Stromal cell-derived factor 2-like protein 1 (SDF2L1), Homo sapiens [Q9HCN8] (entries 1 to 258 of 776)

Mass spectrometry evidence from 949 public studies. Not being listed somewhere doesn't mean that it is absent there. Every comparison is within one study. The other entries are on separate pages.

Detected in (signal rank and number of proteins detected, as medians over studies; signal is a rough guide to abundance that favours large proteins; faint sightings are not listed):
• pelvis bone marrow; no. 340 of 5500 (1 study)
• 2-cell embryo; no. 390 of 6100 (1 study)
• vertebra bone marrow; no. 420 of 5400 (1 study)
• germinal vesicle oocytes; no. 540 of 6000 (1 study)
• bone marrow plasma cells; no. 570 of 4900 (2 studies, 320 to 830)
• Hep3B2.1-7 cells; no. 670 of 6600 (1 study)
• blastocyst; no. 690 of 5800 (1 study)
• K562 cells; no. 780 of 5900 (24 studies, middle half 600 to 1300)
• chorionic villus; no. 270 of 680 (1 study)
• 451Lu cells; no. 680 of 4000 (1 study)
• Flp-In T-REx 293 cells; no. 990 of 8300 (1 study)
• pancreas; no. 810 of 5500 (4 studies, 490 to 3000)
• LP-1 cells; no. 1000 of 8100 (1 study)
• HMy2.C1R cells; no. 1100 of 7700 (1 study)
• bile duct; no. 850 of 4600 (1 study)
• K029A cells; no. 1000 of 6600 (1 study)
• CHLA-266 cells; no. 670 of 2700 (1 study)
• SNU-423 cells; no. 1000 of 6600 (1 study)
• tumor-associated macrophages; no. 880 of 4700 (2 studies, 480 to 1300)
• NCI-H2030 cells; no. 970 of 5600 (2 studies, 920 to 1000)
• HSC-6 cells; no. 750 of 3200 (1 study)
• OPM-2 cells; no. 1300 of 8100 (1 study)
• Ramos cells; no. 1000 of 5500 (4 studies, 350 to 1100)
• PL-21 cells; no. 1100 of 5700 (1 study)
• IMR-90 cells; no. 1200 of 7500 (1 study)
• Calu-3 cells; no. 1200 of 7400 (2 studies, 1200 to 1300)
• jejunal enterocytes; no. 1100 of 6200 (1 study)
• AMO-1 cells; no. 1100 of 5300 (1 study)
• SK-N-BE(2)-C cells; no. 1000 of 4700 (1 study)
• OMM2.3 cells; no. 880 of 3300 (1 study)
• lymphoma cell lines; no. 1500 of 9100 (1 study)
• acute myeloid leukemia cells; no. 1000 of 4300 (1 study)
• placenta; no. 620 of 1600 (1 study)
• Huh7 cells (Homo sapiens with MERS coronavirus); no. 1300 of 6900 (1 study)
• Merkel cell carcinoma xenograft tumor (Homo sapiens with Mus musculus); no. 1700 of 11000 (1 study)
• CD8+ T cell clones; no. 880 of 2800 (1 study)
• monocyte-derived macrophages; no. 1200 of 5000 (8 studies, middle half 1000 to 1600)
• NCI-H660 cells; no. 1600 of 9500 (1 study)
• OMM2.5 cells; no. 960 of 3400 (1 study)
• SK-MEL-147 cells; no. 1500 of 8000 (1 study)
• BeWo b30 cells; no. 1100 of 4000 (1 study)
• OV231 cells; no. 1400 of 7200 (1 study)
• MM.1S cells; no. 1300 of 5600 (8 studies, middle half 1100 to 1400)
• BE(2)-C cells; no. 1500 of 7400 (1 study)
• H1975 cells; no. 940 of 3000 (1 study)
• SKM-1 cells; no. 1300 of 6000 (1 study)
• SIG-M5 cells; no. 1300 of 5800 (1 study)
• PEO1 cells; no. 1400 of 6300 (1 study)
• HL-60 cells; no. 1300 of 5400 (5 studies, 1000 to 3500)
• oocytes; no. 770 of 1900 (1 study)
• ML-2 cells; no. 1300 of 5800 (1 study)
• jejunal mucosa; no. 1400 of 6400 (1 study)
• primary hepatocytes; no. 1300 of 5400 (2 studies, 900 to 1700)
• H460 cells; no. 1200 of 4800 (2 studies, 650 to 1800)
• MD55A3 cells; no. 1600 of 7700 (1 study)
• Huh7 cells (Homo sapiens with Dengue virus); no. 800 of 1800 (1 study)
• PLB-985 cells; no. 1400 of 5900 (1 study)
• NUGC-4 cells; no. 900 of 2300 (1 study)
• Huh7 cells (Homo sapiens with Poliovirus); no. 790 of 1800 (1 study)
• H1944 cells; no. 970 of 2700 (1 study)
• Huh7 cells (Homo sapiens with SARS coronavirus); no. 1500 of 6500 (1 study)
• colon cancer cells; no. 1500 of 6100 (1 study)
• WM-266-4 cells; no. 940 of 2500 (1 study)
• liver spheroids; no. 1500 of 5900 (1 study)
• BEAS-2B cells; no. 1400 of 5200 (2 studies, 860 to 1900)
• bronchoalveolar lavage fluid; no. 1300 of 4600 (1 study)
• SD-1 cells; no. 1500 of 5700 (1 study)
• thoracic aorta; no. 1600 of 6800 (1 study)
• SK-MEL-28 cells; no. 1600 of 7000 (2 studies, 1300 to 2000)
• skull bone marrow; no. 1300 of 4300 (1 study)
• iPSC-derived microglia; no. 1600 of 6500 (3 studies, 1000 to 2700)
• HLE-B3 cells; no. 1300 of 4600 (1 study)
• Calu-3 cells (Homo sapiens with Severe acute respiratory syndrome coronavirus 2); no. 1700 of 7400 (4 studies, 1300 to 2400)
• KARPAS-45 cells; no. 1200 of 3400 (1 study)
• lung tumor; no. 1400 of 4700 (5 studies, 220 to 2100)
• SCaBER cells; no. 1500 of 5400 (1 study)
• microglia; no. 1700 of 7200 (1 study)
• N/TERT keratinocytes; no. 1400 of 4700 (1 study)
• BT12 cells; no. 1000 of 2400 (1 study)
• COR-L24 cells; no. 1900 of 8500 (1 study)
• low-density neutrophils; no. 1200 of 3200 (1 study)
• THP-1 cells (Homo sapiens with Semliki Forest virus); no. 1400 of 4900 (1 study)
• ME-1 cells; no. 1600 of 5800 (1 study)
• 22Rv1 cells; no. 1500 of 5100 (8 studies, middle half 980 to 2000)
• Huh7 cells; no. 1700 of 7000 (12 studies, middle half 1100 to 2600)
• SU.86.86 cells; no. 1900 of 7900 (1 study)
• MOLM-13 cells; no. 1500 of 4800 (4 studies, 1400 to 1800)
• OV81.2 cells; no. 1800 of 7200 (1 study)
• THP-1 cells (Homo sapiens with Mycobacterium marinum); no. 1200 of 3100 (1 study)
• A431 cells; no. 1700 of 6200 (4 studies, 840 to 2000)
• N/TERT-1 keratinocytes; no. 1800 of 6900 (1 study)
• imBMEP-A cells; no. 1300 of 3500 (1 study)
• jejunal enteroids; no. 1700 of 6700 (1 study)
• mature monocyte-derived dendritic cells (Homo sapiens with human herpesvirus 2); no. 1300 of 3800 (1 study)
• 143B cells; no. 1400 of 4500 (1 study)
• LN-229 cells; no. 1100 of 2900 (1 study)
• HepAD38 cells; no. 1400 of 4400 (1 study)
• H441 cells; no. 1900 of 7600 (3 studies, 1300 to 3100)
• THP-1 macrophages; no. 1500 of 4800 (8 studies, middle half 1300 to 1700)
• HaCaT cells (Homo sapiens with Human alphaherpesvirus 1); no. 1700 of 5800 (1 study)
• SQ20B cells; no. 1200 of 3200 (1 study)
• fibroblasts (Homo sapiens with human cytomegalovirus); no. 1800 of 6600 (1 study)
• urothelial tumor cells; no. 1400 of 3700 (1 study)
• pancreatic β-like cell spheroids; no. 1100 of 2400 (1 study)
• monocyte-derived mature dendritic cells (Homo sapiens with Human alphaherpesvirus 2); no. 1400 of 3900 (1 study)
• KYSE-270 cells; no. 2000 of 8300 (1 study)
• prostate cancer cells; no. 1900 of 7100 (3 studies, 930 to 2900)
• HUVEC-CS cells; no. 1700 of 5900 (1 study)
• pancreatic ductal adenocarcinoma xenograft (Homo sapiens with Mus musculus); no. 1200 of 2800 (1 study)
• THP-1 cells; no. 1600 of 4800 (16 studies, middle half 1200 to 2000)
• liver metastasis; no. 1900 of 7000 (1 study)
• DLD-1 cells; no. 1600 of 4600 (7 studies, 1100 to 2600)
• NCI-H23 cells; no. 1800 of 6100 (2 studies, 1600 to 1900)
• LNCaP cells; no. 1800 of 6100 (6 studies, 860 to 3100)
• HAP1 cells; no. 1900 of 7100 (11 studies, middle half 1600 to 2900)
• OVCAR-3 cells; no. 2000 of 7300 (3 studies, 490 to 2800)
• neutrophils; no. 1500 of 3900 (2 studies, 1200 to 1700)
• semen; no. 980 of 1800 (1 study)
• lung; no. 1700 of 5300 (6 studies, 660 to 3600)
• KM12C cells; no. 1900 of 6800 (1 study)
• sperm; no. 1200 of 2600 (9 studies, middle half 750 to 1400)
• CCRF-CEM cells; no. 1400 of 3600 (1 study)
• skin-derived mast cells; no. 1500 of 4100 (1 study)
• AML cells; no. 1900 of 6300 (2 studies, 1100 to 2700)
• RC-K8 cells; no. 2100 of 7800 (1 study)
• pancreatic cancer cells; no. 1500 of 4000 (1 study)
• SNU-C5 cells (Homo sapiens with Escherichia coli); no. 2200 of 9100 (1 study)
• HSMM-C3 cells; no. 1500 of 4100 (1 study)
• 1411H cells; no. 1100 of 2100 (1 study)
• circulating osteoprogenitor cells; no. 1300 of 2900 (1 study)
• PEER cells; no. 1400 of 3400 (1 study)
• monocyte-derived mature dendritic cells; no. 1500 of 3900 (1 study)
• MKN45 cells; no. 1200 of 2400 (1 study)
• pancreatic tumor; no. 1700 of 5100 (4 studies, 1500 to 2600)
• cholangiocytes; no. 2000 of 7500 (1 study)
• OE33 cells; no. 1700 of 5500 (1 study)
• Huh7 cells (Homo sapiens with Zika virus); no. 1000 of 1800 (1 study)
• colorectal tumor; no. 1900 of 6100 (3 studies, 1700 to 2800)
• HFE145 cells; no. 1200 of 2400 (1 study)
• Huh7 cells (Homo sapiens with Severe acute respiratory syndrome coronavirus 2); no. 1800 of 5900 (2 studies, 1600 to 2100)
• SW1463 cells; no. 2200 of 8600 (1 study)
• MOLT-16 cells; no. 1400 of 3400 (1 study)
• spleen; no. 1400 of 3200 (1 study)
• intestinal organoid monolayers (Homo sapiens with microbial community); no. 1900 of 6300 (1 study)
• leukemic stem/progenitor cells; no. 2100 of 7800 (1 study)
• mature monocyte-derived dendritic cells; no. 1500 of 3800 (1 study)
• ERα-CALUX cells; no. 1700 of 4700 (1 study)
• Ishikawa cells; no. 1800 of 5400 (2 studies, 1600 to 1900)
• MV4-11 cells; no. 1900 of 6300 (6 studies, 900 to 4600)
• NCI-H1568 cells; no. 2000 of 7200 (1 study)
• pluripotent stem cells; no. 1800 of 5600 (1 study)
• aortic smooth muscle cells; no. 1800 of 5300 (1 study)
• RERF-LC-KJ cells; no. 1400 of 3300 (1 study)
• monocyte-derived mature dendritic cells (Homo sapiens with Human alphaherpesvirus 1); no. 1500 of 3900 (1 study)
• liver; no. 1700 of 4800 (16 studies, middle half 1400 to 2000)
• HSB-2 cells; no. 1400 of 3300 (1 study)
• HepG2 cells; no. 1900 of 5800 (19 studies, middle half 1500 to 2500)
• HCT116 cells; no. 1900 of 5700 (27 studies, middle half 1400 to 2500)
• Jurkat cells; no. 1900 of 5900 (18 studies, middle half 1200 to 2400)
• astrocytes (Homo sapiens with Human immunodeficiency virus 1 with Severe acute respiratory syndrome coronavirus 2); no. 1800 of 5600 (1 study)
• AGS cells; no. 1800 of 5300 (3 studies, 1800 to 2400)
• chorionic villi; no. 960 of 1500 (1 study)
• T cells; no. 1500 of 3700 (5 studies, 920 to 2800)
• SaOS-2 cells; no. 1800 of 5400 (2 studies, 1000 to 2700)
• LS174T cells; no. 1700 of 4700 (2 studies, 1500 to 2000)
• hematopoietic stem cells; no. 1500 of 3500 (1 study)
• adipose-derived stem cells; no. 1400 of 3100 (1 study)
• JSQ-3 cells; no. 1400 of 3300 (1 study)
• SUP-T1 cells; no. 1400 of 3100 (1 study)
• MM6 cells; no. 1900 of 5900 (1 study)
• hepatocytes; no. 1600 of 4100 (7 studies, 1000 to 2300)
• HEK293 Flp-In cells; no. 2300 of 8400 (1 study)
• Flp-In 293 cells; no. 2200 of 7700 (1 study)
• SW480 and SW620 cells; no. 1500 of 3700 (1 study)
• stem cell-derived islets; no. 1700 of 4700 (1 study)
• SCC61 cells; no. 1500 of 3300 (1 study)
• HEK293 cells; no. 2000 of 6200 (38 studies, middle half 1600 to 2700)
• EOL-1 cells; no. 1900 of 5900 (1 study)
• CD4+ T cells; no. 2200 of 7700 (2 studies, 2100 to 2400)
• SK-MEL-239 cells; no. 1700 of 4700 (1 study)
• head and neck squamous cell carcinoma tumor; no. 2400 of 9200 (1 study)
• iPSC-derived neurons; no. 2100 of 6600 (3 studies, 440 to 5200)
• pancreatic cancer cell lines; no. 1500 of 3500 (1 study)
• RS4;11 cells; no. 2000 of 5800 (1 study)
• SNU-C5 cells; no. 2300 of 8000 (1 study)
• astrocytes (Homo sapiens with Severe acute respiratory syndrome coronavirus 2); no. 1900 of 5600 (1 study)
• KG-1 cells; no. 2000 of 6000 (1 study)
• SiHa cells (Homo sapiens with Human papillomavirus type 16); no. 1600 of 3900 (1 study)
• OCI-AML2 cells; no. 1900 of 5200 (2 studies)
• TT cells; no. 2300 of 8100 (1 study)
• LOUCY cells; no. 1600 of 3600 (1 study)
• BT40 cells; no. 1800 of 4600 (1 study)
• iPSC-derived endothelial cells; no. 2100 of 6700 (1 study)
• HUVEC; no. 2100 of 6500 (5 studies, 1800 to 3000)
• mesenchymal stem cells; no. 2200 of 6800 (3 studies, 1700 to 3900)
• HEK293T cells; no. 1900 of 5400 (40 studies, middle half 1500 to 2300)
• LPS141 cells; no. 2100 of 6600 (1 study)
• nasal mucosa; no. 1700 of 4000 (1 study)
• mature monocyte-derived dendritic cells (Homo sapiens with human herpesvirus 1); no. 1600 of 3800 (1 study)
• AML blasts; no. 2000 of 5800 (2 studies, 1900 to 2100)
• Panc-1 cells; no. 2100 of 6200 (6 studies, 1300 to 3600)
• bronchial epithelial cells (Homo sapiens with Severe acute respiratory syndrome-related coronavirus); no. 2000 of 5400 (1 study)
• monocyte-derived dendritic cells; no. 1200 of 2100 (1 study)
• Huh-7 Lunet cells; no. 1400 of 2700 (1 study)
• liver endothelial cells; no. 2500 of 8400 (1 study)
• LS180 cells; no. 2800 of 11000 (1 study)
• MDA-MB-415 cells; no. 1700 of 4000 (1 study)
• melanoma tumor; no. 1400 of 2700 (1 study)
• RD cells; no. 2400 of 7700 (2 studies, 2000 to 2700)
• Kasumi-1 cells; no. 1900 of 5200 (2 studies, 1500 to 2400)
• CuFi-5 cells; no. 1600 of 3700 (1 study)
• platelets; no. 1600 of 3300 (4 studies, 1400 to 2400)
• GP2d cells; no. 2100 of 6200 (1 study)
• RH36 cells; no. 1800 of 4300 (1 study)
• RCC4 cells; no. 2200 of 6300 (1 study)
• H1792 cells; no. 1500 of 2900 (1 study)
• BPH1 cells; no. 1100 of 1600 (1 study)
• MCF-7 cells; no. 1900 of 4700 (23 studies, middle half 1500 to 2900)
• NCI-H1975 cells; no. 2000 of 5500 (2 studies)
• dental pulp stem cells; no. 1800 of 4400 (1 study)
• iPSC-derived macrophages; no. 2000 of 5300 (3 studies, 940 to 2900)
• bronchial epithelial cells (Homo sapiens with Severe acute respiratory syndrome coronavirus 2); no. 2000 of 5400 (1 study)
• Caki-2 cells; no. 1600 of 3300 (1 study)
• Mono-Mac-6 cells; no. 2100 of 6000 (1 study)
• kidney endothelial cells; no. 2600 of 8500 (1 study)
• KG-1a cells; no. 2100 of 6000 (1 study)
• induced neurons; no. 2400 of 7600 (3 studies, 150 to 5500)
• A2780 cells; no. 2200 of 6100 (4 studies, 1100 to 2700)
• OCI-Ly1 cells; no. 2500 of 7900 (1 study)
• melanoma; no. 2400 of 7300 (3 studies, 1800 to 4300)
• bronchial epithelial cells; no. 1900 of 4600 (2 studies, 1800 to 2000)
• blood outgrowth endothelial cells; no. 2600 of 8300 (1 study)
• ALL-SIL cells; no. 1600 of 3300 (1 study)
• A431/CCKBR cells; no. 1700 of 3500 (1 study)
• astrocytes; no. 2100 of 5600 (1 study)
• adipose tissue mast cells; no. 1500 of 3000 (1 study)
• limbal epithelial stem cells; no. 1800 of 4100 (1 study)
• coronary artery endothelial cells; no. 2000 of 4700 (3 studies, 1100 to 2600)
• BLM cells; no. 2500 of 7700 (1 study)
• SET-2 cells; no. 2200 of 5900 (1 study)
• NB4 cells; no. 2000 of 4900 (2 studies, 1800 to 2200)
• Huh7 xenograft tumor (Homo sapiens with Mus musculus); no. 1900 of 4400 (1 study)
• LX-2 cells; no. 2500 of 7300 (2 studies, 2400 to 2500)
• urothelial tumoroids; no. 1800 of 3800 (1 study)
• telencephalic organoids; no. 2200 of 5900 (1 study)
• 293T cells (Homo sapiens with Severe acute respiratory syndrome coronavirus 2); no. 2500 of 7600 (1 study)
• colon organoids; no. 2500 of 7500 (1 study)
• KM12SM cells; no. 2400 of 6700 (1 study)
• dermal lymphatic endothelial cells; no. 2000 of 4600 (1 study)
• myospheres; no. 1400 of 2500 (1 study)
• RPMI-8226 cells; no. 2300 of 6200 (2 studies, 2100 to 2400)
• HaCaT cells; no. 2000 of 4900 (4 studies, 1000 to 2900)
• MUTZ-3 cells; no. 1900 of 4200 (1 study)
• meibomian gland carcinoma cells; no. 1800 of 3800 (1 study)
• iPSC-derived cardiomyocytes; no. 2300 of 6400 (4 studies, 1200 to 3100)
• DKFZ-BT66 cells; no. 2200 of 5700 (1 study)
• T47D cells; no. 1800 of 3800 (5 studies, 990 to 2700)
• UT-7 cells; no. 2300 of 5900 (1 study)